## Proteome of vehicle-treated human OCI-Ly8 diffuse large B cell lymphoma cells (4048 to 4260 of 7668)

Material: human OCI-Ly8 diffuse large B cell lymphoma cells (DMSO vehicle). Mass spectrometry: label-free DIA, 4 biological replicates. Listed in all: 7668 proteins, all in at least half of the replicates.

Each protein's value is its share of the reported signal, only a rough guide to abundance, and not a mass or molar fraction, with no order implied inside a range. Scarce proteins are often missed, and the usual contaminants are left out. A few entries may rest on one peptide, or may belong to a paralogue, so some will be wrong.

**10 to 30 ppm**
  AATF – Protein AATF
  ACOT9 – Acyl-coenzyme A thioesterase 9, mitochondrial
  ACSF2 – Medium-chain acyl-CoA ligase ACSF2, mitochondrial
  ACTN1 – Alpha-actinin-1
  ACTR1B – Beta-centractin
  AGTRAP – Type-1 angiotensin II receptor-associated protein
  AKNA – Microtubule organization protein AKNA
  AKT1 – RAC-alpha serine/threonine-protein kinase
  ALG1 – Chitobiosyldiphosphodolichol beta-mannosyltransferase
  ANTXR2 – Anthrax toxin receptor 2
  APTX – Aprataxin
  ARHGAP5 – Rho GTPase-activating protein 5
  ARIH2 – E3 ubiquitin-protein ligase ARIH2
  ARPP19 – cAMP-regulated phosphoprotein 19
  AVL9 – Late secretory pathway protein AVL9 homolog
  BCL10 – B-cell lymphoma/leukemia 10
  BLM – RecQ-like DNA helicase BLM
  BRD2 – Bromodomain-containing protein 2
  CARD8 – Caspase recruitment domain-containing protein 8
  CBLL1 – E3 ubiquitin-protein ligase Hakai
  CCDC117 – Coiled-coil domain-containing protein 117
  CD79A – B-cell antigen receptor complex-associated protein alpha chain
  CDC45 – Cell division control protein 45 homolog
  CDK5RAP3 – CDK5 regulatory subunit-associated protein 3
  CDKAL1 – Threonylcarbamoyladenosine tRNA methylthiotransferase
  CGN – Cingulin
  CHD7/CHD8/CHD1/… – Chromodomain-helicase-DNA-binding protein 7
  CKS1B – Cyclin-dependent kinases regulatory subunit 1
  CLGN – Calmegin
  CMTM6 – CKLF-like MARVEL transmembrane domain-containing protein 6
  CNIH4 – Protein cornichon homolog 4
  CTH – Cystathionine gamma-lyase
  CTU2 – Cytoplasmic tRNA 2-thiolation protein 2
  CUSTOS – Protein CUSTOS
  CWF19L2 – CWF19-like protein 2
  DCAF1 – DDB1- and CUL4-associated factor 1
  DCTN3 – Dynactin subunit 3
  DCTN5 – Dynactin subunit 5
  DCTN6 – Dynactin subunit 6
  DESI1 – Desumoylating isopeptidase 1
  DIS3L2 – DIS3-like exonuclease 2
  DMAP1 – DNA methyltransferase 1-associated protein 1
  DNAJB12 – DnaJ homolog subfamily B member 12
  DNAJC21 – DnaJ homolog subfamily C member 21
  DNM3 – Dynamin-3
  DNTTIP1 – Deoxynucleotidyltransferase terminal-interacting protein 1
  DPAGT1 – UDP-N-acetylglucosamine--dolichyl-phosphate N-acetylglucosaminephosphotransferase
  DPYSL2 – Dihydropyrimidinase-related protein 2
  DTL – Denticleless protein homolog
  E2F4 – Transcription factor E2F4
  EHD4 – EH domain-containing protein 4
  ELMO2 – Engulfment and cell motility protein 2
  ERCC6 – DNA excision repair protein ERCC-6
  EXOC2 – Exocyst complex component 2
  EXOC6 – Exocyst complex component 6
  EXOSC3 – Exosome complex component RRP40
  EXOSC5 – Exosome complex component RRP46
  FAM111A – Serine protease FAM111A
  FAM32A – Protein FAM32A
  FBXL18 – F-box/LRR-repeat protein 18
  FCGR2A/FCGR2B/FCGR2C – Low affinity immunoglobulin gamma Fc region receptor II-a
  FDXR – NADPH:adrenodoxin oxidoreductase, mitochondrial
  FGD3 – FYVE, RhoGEF and PH domain-containing protein 3
  FNBP4 – Formin-binding protein 4
  FRYL – Protein furry homolog-like
  GAB1 – GRB2-associated-binding protein 1
  GATC – Glutamyl-tRNA(Gln) amidotransferase subunit C, mitochondrial
  GATD1 – Glutamine amidotransferase-like class 1 domain-containing protein 1
  GCSAM – Germinal center-associated signaling and motility protein
  GDPGP1 – GDP-D-glucose phosphorylase 1
  GINS2 – DNA replication complex GINS protein PSF2
  GLDC – Glycine dehydrogenase (decarboxylating), mitochondrial
  GNS – N-acetylglucosamine-6-sulfatase
  GOLPH3L – Golgi phosphoprotein 3-like
  GPCPD1 – Glycerophosphocholine phosphodiesterase GPCPD1
  GSTCD – Glutathione S-transferase C-terminal domain-containing protein
  HAUS3 – HAUS augmin-like complex subunit 3
  HAUS4 – HAUS augmin-like complex subunit 4
  HAUS6 – HAUS augmin-like complex subunit 6
  HDAC3 – Histone deacetylase 3
  HINT2 – Adenosine 5'-monophosphoramidase HINT2
  HMG20B – SWI/SNF-related matrix-associated actin-dependent regulator of chromatin subfamily E member 1-related
  HMOX1 – Heme oxygenase 1
  HPF1 – Histone PARylation factor 1
  HSPA13 – Heat shock 70 kDa protein 13
  INF2 – Inverted formin-2
  INTS14 – Integrator complex subunit 14
  INTS4 – Integrator complex subunit 4
  INTS5 – Integrator complex subunit 5
  IQSEC1/IQSEC2 – IQ motif and SEC7 domain-containing protein 1
  IRF2BP2 – Interferon regulatory factor 2-binding protein 2
  JTB – Protein JTB
  KANK1 – KN motif and ankyrin repeat domain-containing protein 1
  KCTD5 – BTB/POZ domain-containing protein KCTD5
  KDM4B – Lysine-specific demethylase 4B
  KIF22 – Kinesin-like protein KIF22
  LDLR – Low-density lipoprotein receptor
  LEMD3 – Inner nuclear membrane protein Man1
  LIAS – Lipoyl synthase, mitochondrial
  LMF2 – Lipase maturation factor 2
  LRRC8D – Volume-regulated anion channel subunit LRRC8D
  LRWD1 – Leucine-rich repeat and WD repeat-containing protein 1
  LTV1 – Protein LTV1 homolog
  LYRM2 – LYR motif-containing protein 2
  MAP7D1 – MAP7 domain-containing protein 1
  MAPK8/MAPK9/MAPK10 – Mitogen-activated protein kinase 8
  MBD4 – Methyl-CpG-binding domain protein 4
  MECP2 – Methyl-CpG-binding protein 2
  MED12 – Mediator of RNA polymerase II transcription subunit 12
  MED23 – Mediator of RNA polymerase II transcription subunit 23
  MED27 – Mediator of RNA polymerase II transcription subunit 27
  MEN1 – Menin
  MGA – MAX gene-associated protein
  MLST8 – Target of rapamycin complex subunit LST8
  MNAT1 – CDK-activating kinase assembly factor MAT1
  MPHOSPH6 – M-phase phosphoprotein 6
  MRPL33 – Large ribosomal subunit protein bL33m
  MRTFB/MRTFA/MYOCD – Myocardin-related transcription factor B
  MTMR1 – Phosphatidylinositol-3-phosphate phosphatase MTMR1
  MYO1C – Unconventional myosin-Ic
  NAA20 – N-alpha-acetyltransferase 20
  NADK2 – NAD kinase 2, mitochondrial
  NBAS – NBAS subunit of NRZ tethering complex
  NDUFAF7 – Protein arginine methyltransferase NDUFAF7, mitochondrial
  NEK1 – Serine/threonine-protein kinase Nek1
  NENF – Neudesin
  NISCH – Nischarin
  NME4 – Nucleoside diphosphate kinase, mitochondrial
  NRGN – Neurogranin
  NT5C3B – 7-methylguanosine phosphate-specific 5'-nucleotidase
  NUBP2 – Cytosolic Fe-S cluster assembly factor NUBP2
  OGFRL1 – Opioid growth factor receptor-like protein 1
  OTUD4 – OTU domain-containing protein 4
  PAIP1 – Polyadenylate-binding protein-interacting protein 1
  PARP2 – Poly [ADP-ribose] polymerase 2
  PARP9 – Protein mono-ADP-ribosyltransferase PARP9
  PAX5/PAX2 – Paired box protein Pax-5
  PCYOX1L – Prenylcysteine oxidase 1-like
  PIGS – GPI-anchor transamidase component PIGS
  PIK3C2B – Phosphatidylinositol 4-phosphate 3-kinase C2 domain-containing subunit beta
  PIP4K2A – Phosphatidylinositol 5-phosphate 4-kinase type-2 alpha
  PMF1 – Polyamine-modulated factor 1
  POLR2J/POLR2J2/POLR2J3 – DNA-directed RNA polymerase II subunit RPB11-a
  POP7 – Ribonuclease P protein subunit p20
  PPCS – Phosphopantothenate--cysteine ligase
  PPIG – Peptidyl-prolyl cis-trans isomerase G
  PPP1R9B – Neurabin-2
  PPP2R5A – Serine/threonine-protein phosphatase 2A 56 kDa regulatory subunit alpha isoform
  PPP4R1 – Serine/threonine-protein phosphatase 4 regulatory subunit 1
  PREX1 – Phosphatidylinositol 3,4,5-trisphosphate-dependent Rac exchanger 1 protein
  PSD4 – PH and SEC7 domain-containing protein 4
  PTK2 – Focal adhesion kinase 1
  PTPN2 – Tyrosine-protein phosphatase non-receptor type 2
  PUS10 – tRNA pseudouridine synthase Pus10
  QNG1 – Queuosine 5'-phosphate N-glycosylase/hydrolase
  QRSL1 – Glutamyl-tRNA(Gln) amidotransferase subunit A, mitochondrial
  RAB30 – Ras-related protein Rab-30
  RABEPK – Rab9 effector protein with kelch motifs
  RAMAC/RAMACL – RNA guanine-N7 methyltransferase activating subunit
  RBBP8 – DNA endonuclease RBBP8
  RBM45 – RNA-binding protein 45
  RBX1 – E3 ubiquitin-protein ligase RBX1
  RIMOC1 – RAB7A-interacting MON1-CCZ1 complex subunit 1
  RMI2 – RecQ-mediated genome instability protein 2
  RNF169 – E3 ubiquitin-protein ligase RNF169
  RPP38 – Ribonuclease P protein subunit p38
  RSBN1 – Lysine-specific demethylase 9
  SF3B5 – Splicing factor 3B subunit 5
  SFXN4 – Sideroflexin-4
  SLC26A6 – Solute carrier family 26 member 6
  SLC35B2 – Adenosine 3'-phospho 5'-phosphosulfate transporter 1
  SLC39A8 – Metal cation symporter ZIP8
  SMAD4 – Mothers against decapentaplegic homolog 4
  SSR3 – Translocon-associated protein subunit gamma
  STARD3NL – STARD3 N-terminal-like protein
  STEAP3 – Metalloreductase STEAP3
  STXBP3 – Syntaxin-binding protein 3
  SUN2 – SUN domain-containing protein 2
  SYNE3 – Nesprin-3
  SZRD1 – SUZ RNA-binding domain-containing
  TBC1D24 – TBC1 domain family member 24
  TFB1M – Dimethyladenosine transferase 1, mitochondrial
  TGFB1 – Transforming growth factor beta-1 proprotein
  TGFBR2 – TGF-beta receptor type-2
  TGS1 – Trimethylguanosine synthase
  THTPA – Thiamine-triphosphatase
  TLE5 – TLE family member 5
  TMEM201 – Transmembrane protein 201
  TMEM209 – Transmembrane protein 209
  TNIP1 – TNFAIP3-interacting protein 1
  TOX4 – TOX high mobility group box family member 4
  TRAPPC13 – Trafficking protein particle complex subunit 13
  TRAPPC8 – Trafficking protein particle complex subunit 8
  TRIM32 – E3 ubiquitin-protein ligase TRIM32
  TRPS1 – Zinc finger transcription factor Trps1
  TSG101 – Tumor susceptibility gene 101 protein
  TYSND1 – Peroxisomal leader peptide-processing protease
  UBA7 – Ubiquitin-like modifier-activating enzyme 7
  UBE2A – Ubiquitin-conjugating enzyme E2 A
  UBE2Q1/UBE2Q2 – Ubiquitin-conjugating enzyme E2 Q1
  UBE3C – Ubiquitin-protein ligase E3C
  UPF3B – Regulator of nonsense transcripts 3B
  URI1 – Unconventional prefoldin RPB5 interactor 1
  USP19 – Ubiquitin carboxyl-terminal hydrolase 19
  VKORC1L1 – Vitamin K epoxide reductase complex subunit 1-like protein 1
  WASH3P/WASH2P – Putative WAS protein family homolog 3
  WDR55 – WD repeat-containing protein 55
  ZDHHC13 – Palmitoyltransferase ZDHHC13
  ZFP91 – E3 ubiquitin-protein ligase ZFP91
  ZNF185 – Zinc finger protein 185
  ZNF512 – Zinc finger protein 512
  ZNF93/ZNF92/ZNF431 – Zinc finger protein 93
  ZNHIT2 – Zinc finger HIT domain-containing protein 2